At1g64065 (Late embryogenesis abundant protein At1g64065), Arabidopsis thaliana

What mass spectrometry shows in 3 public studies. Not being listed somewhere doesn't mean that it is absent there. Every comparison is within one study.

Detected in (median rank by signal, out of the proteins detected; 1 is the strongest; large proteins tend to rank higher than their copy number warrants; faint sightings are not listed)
seed — no. 5100 of 7800 (1 study)

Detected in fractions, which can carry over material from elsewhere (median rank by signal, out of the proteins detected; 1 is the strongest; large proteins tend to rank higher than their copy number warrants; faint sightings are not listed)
seed, polysomes — no. 1500 of 6400 (1 study)
seed, monosomes — no. 1400 of 6300 (1 study)

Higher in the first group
seeds of Arabidopsis thaliana accession Cvi-0 vs seeds of Arabidopsis thaliana accession Col-0 | Cvi-0 vs Col-0, imbibed seeds, monosomal fraction | 9.1× (n=3)
seeds of Arabidopsis thaliana accession Cvi-0 vs seeds of Arabidopsis thaliana accession Col-0 | Cvi-0 vs Col-0, imbibed seeds, polysomal fraction | 10× (n=3)
Arabidopsis thaliana Col-0 plants | carbon starvation vs control with carbon | 2.5× (n=4)

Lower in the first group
seeds of Arabidopsis thaliana accession Col-0 | imbibed (48 h) vs after-ripened seeds, monosomal fraction | 6.8× (n=3)